## Proximity interactome of TurboID-tagged PML versus TurboID alone in arsenic-treated human U2OS cells

Arsenic trioxide binds PML directly and triggers its rapid SUMO modification, followed by ubiquitination and degradation; it is used to treat acute promyelocytic leukaemia. U2OS cells stably expressing PML isoform IVa fused to the biotin ligase TurboID, or TurboID alone, were treated with 1 µM arsenic trioxide for 2 h together with biotin. Biotinylated proteins near the bait were then captured with streptavidin and compared between the two lines.

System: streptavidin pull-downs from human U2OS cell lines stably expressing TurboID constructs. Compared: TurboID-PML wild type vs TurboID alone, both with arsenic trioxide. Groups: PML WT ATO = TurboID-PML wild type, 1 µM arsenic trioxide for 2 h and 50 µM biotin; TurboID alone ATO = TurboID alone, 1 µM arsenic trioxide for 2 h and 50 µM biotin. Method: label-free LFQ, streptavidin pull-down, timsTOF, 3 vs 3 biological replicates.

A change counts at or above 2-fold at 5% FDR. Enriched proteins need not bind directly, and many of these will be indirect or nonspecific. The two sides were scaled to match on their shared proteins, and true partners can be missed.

Of 309 proteins compared, 109 were enriched.

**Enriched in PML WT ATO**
gene	protein	factor	replicates agreeing	q
SUMO2	Small ubiquitin-related modifier 2	150×	3/3	2e-06
ANLN	Anillin	83×	3/3	5e-05
NCOR2	Nuclear receptor corepressor 2	82×	3/3	2e-05
TPX2	Targeting protein for Xklp2	44×	3/3	7e-05
EMSY	BRCA2-interacting transcriptional repressor EMSY	31×	3/3	4e-05
ZNF281	Zinc finger protein 281	22×	3/3	0.0001
EXOSC10	Exosome complex component 10	21×	3/3	0.0002
UBA52/RPS27A/UBB/…	Ubiquitin-ribosomal protein eL40 fusion protein	17×	3/3	1e-05
PMS1	PMS1 protein homolog 1	15×	3/3	0.0002
DHX38	Pre-mRNA-splicing factor ATP-dependent RNA helicase PRP16	14×	3/3	0.003
MCM10	Protein MCM10 homolog	13×	3/3	8e-05
RANBP2	E3 SUMO-protein ligase RanBP2	9.7×	3/3	0.0005
NELFE	Negative elongation factor E	9.6×	3/3	0.003
HCFC1	Host cell factor 1	9.3×	3/3	0.0002
HNRNPA1/HNRNPA1L2	Heterogeneous nuclear ribonucleoprotein A1	7.1×	3/3	0.001
NUFIP2	FMR1-interacting protein NUFIP2	6.9×	3/3	0.001
GTF2F2	General transcription factor IIF subunit 2	6.4×	3/3	0.001
SART1	U4/U6.U5 tri-snRNP-associated protein 1	6.2×	3/3	0.0002
IFI16	Gamma-interferon-inducible protein 16	6×	3/3	0.0002
GPKOW	G-patch domain and KOW motifs-containing protein	5.9×	3/3	0.01
TCF12	Transcription factor 12	4.8×	3/3	0.002
PCNP	PEST proteolytic signal-containing nuclear protein	4.6×	3/3	0.003
RACGAP1	Rac GTPase-activating protein 1	4.2×	3/3	0.02
SNRNP200	U5 small nuclear ribonucleoprotein 200 kDa helicase	3.9×	3/3	0.02
WDR70	WD repeat-containing protein 70	3.7×	3/3	0.003
EXOSC9	Exosome complex component RRP45	3.5×	3/3	0.01
MMTAG2	Multiple myeloma tumor-associated protein 2	3.4×	3/3	0.004
NELFA	Negative elongation factor A	3.4×	3/3	0.003
TRIM22	E3 ubiquitin-protein ligase TRIM22	3.3×	3/3	0.02
HNRNPM	Heterogeneous nuclear ribonucleoprotein M	3.2×	3/3	0.02
KLF10	Krueppel-like factor 10	2.9×	3/3	0.02
NAB1	NGFI-A-binding protein 1	2.9×	3/3	0.005
TAF6	Transcription initiation factor TFIID subunit 6	2.8×	3/3	0.004
PSME3	Proteasome activator complex subunit 3	2.8×	3/3	0.03
HELLS	Lymphoid-specific helicase	2.7×	3/3	0.003
FUS/TAF15	RNA-binding protein FUS	2.7×	3/3	0.01
PPP4R3B	Serine/threonine-protein phosphatase 4 regulatory subunit 3B	2.6×	3/3	0.01
MRE11	Double-strand break repair protein MRE11	2.6×	3/3	0.02
JUNB	Transcription factor JunB	2.5×	3/3	0.02
ILKAP	Integrin-linked kinase-associated serine/threonine phosphatase 2C	2.5×	3/3	0.02
HSPA8	Heat shock cognate 71 kDa protein	2.4×	3/3	0.003
TOX2	TOX high mobility group box family member 2	2.3×	3/3	0.05
HNRNPK	Heterogeneous nuclear ribonucleoprotein K	2.3×	3/3	0.007
SFPQ	Splicing factor, proline- and glutamine-rich	2.2×	3/3	0.05
ZC3H14	Zinc finger CCCH domain-containing protein 14	2.1×	3/3	0.04

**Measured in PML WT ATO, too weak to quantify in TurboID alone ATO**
symbol	name	replicates detected
SUMO1	Small ubiquitin-related modifier 1	3/3
BLM	RecQ-like DNA helicase BLM	3/3
SETX	Probable helicase senataxin	3/3
PML	Protein PML	3/3
YEATS2	YEATS domain-containing protein 2	3/3
PIAS2	E3 SUMO-protein ligase PIAS2	3/3
DAXX	Death domain-associated protein 6	3/3
SLX4	Structure-specific endonuclease subunit SLX4	3/3
SENP6	Sentrin-specific protease 6	3/3
RAD54L2	Helicase ARIP4	3/3
ZNF609	Zinc finger protein 609	3/3
ZBTB33	Transcriptional regulator Kaiso	3/3
RMI1	RecQ-mediated genome instability protein 1	3/3
ZMYM2	Zinc finger MYM-type protein 2	3/3
NOSIP	Nitric oxide synthase-interacting protein	3/3
PPIL2	RING-type E3 ubiquitin-protein ligase PPIL2	3/3
UIMC1	BRCA1-A complex subunit RAP80	3/3
SUMO3/SUMO4	Small ubiquitin-related modifier 3	3/3
ZNF106	Zinc finger protein 106	3/3
SP100	Nuclear autoantigen Sp-100	3/3
NPAT	Protein NPAT	3/3
ZMYM1	Zinc finger MYM-type protein 1	3/3
PAPOLG	Poly(A) polymerase gamma	3/3
PSME3IP1	PSME3-interacting protein	3/3
FAM50A	Protein FAM50A	3/3
UBN1	Ubinuclein-1	3/3
ZNF608	Zinc finger protein 608	3/3
SLF2	SMC5-SMC6 complex localization factor protein 2	3/3
PIAS3	E3 SUMO-protein ligase PIAS3	3/3
SIMC1	SUMO-interacting motif-containing protein 1	3/3
PIAS1	E3 SUMO-protein ligase PIAS1	3/3
WBP11	WW domain-binding protein 11	3/3
NNMT	Nicotinamide N-methyltransferase	3/3
PHF3	PHD finger protein 3	3/3
RNF169	E3 ubiquitin-protein ligase RNF169	3/3
SBNO1	Protein strawberry notch homolog 1	3/3
KIF18A	Kinesin-like protein KIF18A	3/3
MED1	Mediator of RNA polymerase II transcription subunit 1	3/3
PIAS4	E3 SUMO-protein ligase PIAS4	3/3
SLX4IP	Protein SLX4IP	3/3
ATF7IP	Activating transcription factor 7-interacting protein 1	3/3
TLK2	Serine/threonine-protein kinase tousled-like 2	3/3
UBN2	Ubinuclein-2	3/3
CCNT1	Cyclin-T1	3/3
PRPF3	U4/U6 small nuclear ribonucleoprotein Prp3	3/3
ZNF280B	Zinc finger protein 280B	3/3
SMCHD1	Structural maintenance of chromosomes flexible hinge domain-containing protein 1	3/3
EP400	E1A-binding protein p400	3/3
STEEP1	STING ER exit protein	3/3
KDM3B	Lysine-specific demethylase 3B	3/3
NBN	Nibrin	3/3
MED15	Mediator of RNA polymerase II transcription subunit 15	3/3
CBX4	E3 SUMO-protein ligase CBX4	3/3
DHX15	ATP-dependent RNA helicase DHX15	3/3
CWF19L2	CWF19-like protein 2	3/3
SLU7	Pre-mRNA-splicing factor SLU7	3/3
POLK	DNA polymerase kappa	3/3
RBM12	RNA-binding protein 12	3/3
ZMYM5	Zinc finger MYM-type protein 5	3/3
NCOA1	Nuclear receptor coactivator 1	3/3
CHD8	Chromodomain-helicase-DNA-binding protein 8	3/3
WAPL	Wings apart-like protein homolog	3/3
PRPF4	U4/U6 small nuclear ribonucleoprotein Prp4	3/3
ESS2	Splicing factor ESS-2 homolog	3/3

SUMO1, SUMO2, ubiquitin and the SUMO E3 ligases PIAS2 and RANBP2 are among the enriched proteins, as are DAXX, SENP6 and the BLM–RMI1 complex. The ubiquitin row combines several genes that encode identical ubiquitin, so it cannot be assigned to a single gene.